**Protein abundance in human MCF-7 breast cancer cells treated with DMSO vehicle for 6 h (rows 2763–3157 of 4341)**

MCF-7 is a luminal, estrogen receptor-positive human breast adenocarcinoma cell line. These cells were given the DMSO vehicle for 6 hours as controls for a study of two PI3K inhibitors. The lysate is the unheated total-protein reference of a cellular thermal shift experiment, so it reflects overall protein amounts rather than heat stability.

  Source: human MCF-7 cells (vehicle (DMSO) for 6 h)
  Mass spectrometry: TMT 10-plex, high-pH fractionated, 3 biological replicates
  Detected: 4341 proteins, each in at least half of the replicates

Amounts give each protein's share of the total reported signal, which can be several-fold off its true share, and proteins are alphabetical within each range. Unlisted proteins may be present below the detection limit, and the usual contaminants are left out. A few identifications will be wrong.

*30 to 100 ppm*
  AASDHPPT
  ABRAXAS2
  ACOT2
  ACP2
  ACTA1
  ACY1
  ADAM10
  ADAM9
  ADIRF
  ADPGK
  AGRN
  ALAD
  ALKBH5
  ANAPC1
  ANAPC7
  ANKRD17
  ARAF
  ARFGEF1
  ARK2N
  ARL6IP4
  ARMC10
  ARMCX3
  ARPP19
  ATAD1
  ATF7IP
  ATG16L1
  ATG4B
  ATP2B4
  ATP6V1D
  ATP6V1H
  ATP8B1
  ATXN1
  AUP1
  BAG1
  BAG5
  BCKDK
  BCL7A
  BCS1L
  BLOC1S3
  BOLA1
  BRAP
  BRCC3
  BSDC1
  BST2
  BYSL
  C2orf49
  C5orf22
  CAMSAP2
  CASP6
  CCDC25
  CCDC43
  CCDC51
  CCDC9
  CCDC93
  CD58
  CDC16
  CDC37L1
  CDC42BPG
  CENPF
  CFDP1
  CHCHD4
  CISD1
  CIT
  CLASP1
  CLCC1
  CMC2
  CNN2
  CNOT4
  COA3
  COA6
  COMMD6
  COMMD7
  COX17
  COX20
  CPOX
  CPSF1
  CRNKL1
  CRYL1
  CTDP1
  CTSL
  CYB5A
  D2HGDH
  DAAM1
  DCAF13
  DCAF8
  DCLK1
  DDB2
  DDX51
  DENND10
  DIMT1
  DIS3
  DNAJB2
  DNAJC11
  DNAJC19
  DNLZ
  DOCK6
  DPM1
  DR1
  DRAP1
  DSN1
  DTNBP1
  DUS2
  EARS2
  EEF2K
  EIF2B4
  ELP1
  ELP2
  EPHB4
  EPHX1
  EVL
  EXOC3
  EXOC7
  EXOC8
  FADD
  FAM107B
  FAM162A
  FAM177A1
  FAM32A
  FAM3C
  FAM91A1
  FANCD2
  FASTKD2
  FKBP2
  FMC1
  FOXK2
  FYTTD1
  GALE
  GALNS
  GALNT2
  GALNT3
  GALNT4
  GID8
  GLCCI1
  GMEB1
  GMIP
  GMNN
  GNAI2
  GNG12
  GPATCH4
  GPATCH8
  GPRIN1
  GPT2
  GRK2
  GSKIP
  GSTZ1
  GTF2H2
  H3-3A
  HAUS7
  HAX1
  HCCS
  HDDC3
  HELZ
  HGH1
  HK2
  HLCS
  HMGN3
  HS1BP3
  HSDL1
  HYPK
  IAH1
  IDH3G
  ILK
  IMP3
  INTS1
  IPO11
  IRF3
  ISCA1
  ISCU
  ITGB5
  KIF21A
  KIF22
  KIF23
  KLHDC4
  KRI1
  LAMB2
  LARS2
  LEMD2
  LEO1
  LGALS8
  LLGL1
  LLPH
  LPCAT1
  LRRC20
  LRRC57
  LSM12
  LUZP1
  LZTFL1
  MAN2A1
  MAP2K3
  MBOAT7
  MCRIP1
  ME2
  MED20
  MED4
  MIA3
  MICOS13
  MIEF1
  MLH1
  MLLT1
  MRPL10
  MRPL21
  MRPL22
  MRPL32
  MRPL50
  MRPL53
  MRPS18A
  MRPS34
  MRPS7
  MTX1
  MYEF2
  MYO5B
  NADSYN1
  NAGLU
  NBN
  NCLN
  NCOA5
  NCOR1
  NDUFC2
  NEBL
  NEK7
  NFATC2
  NFIC
  NFS1
  NFU1
  NGDN
  NHP2
  NIP7
  NKTR
  NLE1
  NME3
  NMRAL1
  NOP53
  NOP9
  NT5C3A
  NUDCD3
  NUDT15
  NUDT9
  NUP188
  NUP35
  NUP43
  OARD1
  OAS1
  ORC5
  OSBPL8
  OTUD7B
  OVCA2
  OXA1L
  P4HTM
  PAK1
  PALS1
  PARD3
  PATJ
  PDCL
  PDK3
  PELO
  PHAX
  PHC3
  PHF14
  PI4KB
  PKIB
  PLD3
  PMF1
  POF1B
  POLD3
  POLR1B
  POLR3C
  PPFIBP1
  PPIC
  PPIL4
  PPP1R13B
  PPP1R8
  PPP4C
  PRIM2
  PRMT3
  PSMF1
  PTBP2
  PTBP3
  PTGFRN
  PUDP
  PURB
  PWP2
  RAB13
  RAB23
  RAB43
  RBM19
  RBM34
  RBM42
  RCL1
  RDH14
  RFC3
  RIOX1
  RNF181
  RPE
  RPIA
  RRAS2
  RRP7A
  RRP9
  RSRC2
  SAR1B
  SCAF11
  SCAF4
  SCAMP4
  SDAD1
  SDCBP
  SDF2L1
  SEH1L
  SEMA4C
  SESTD1
  SETDB1
  SH3GLB1
  SHC1
  SHOC2
  SIN3A
  SLAIN2
  SLC16A7
  SLC39A6
  SLC44A1
  SLC7A1
  SLU7
  SNAP23
  SNAPIN
  SNF8
  SNRPE
  SNX30
  SNX9
  SOD2
  SPAG7
  SPATA20
  SSR4
  STAP2
  STK10
  STX17
  SULF2
  SULT1A1
  SUMF2
  SUPV3L1
  SWAP70
  SYNRG
  SZRD1
  TAF10
  TAF4
  TAF7
  TBC1D9
  TBX2
  TCEAL5
  TDRKH
  TELO2
  THBS1
  TIGAR
  TIMELESS
  TJP3
  TM9SF1
  TMEM165
  TOM1L1
  TOMM20
  TOR3A
  TP53RK
  TPMT
  TRAFD1
  TRIM32
  TSC22D3
  TSPYL1
  TSTD1
  TTC27
  TTC4
  TTF2
  TXN2
  UBE2A
  UBE2G1
  UBE2R2
  UBE2S
  USP11
  USP36
  UTP11
  UTP3
  UTP4
  VAMP8
  VANGL1
  VPS28
  VPS53
  VPS72
  WASHC3
  WDR45B
  WDR48
  WDR55
  WDSUB1
  XRCC4
  YAP1
  YIPF3
  YY1
  ZC3HC1
  ZGPAT
  ZHX2
  ZMAT2
  ZMPSTE24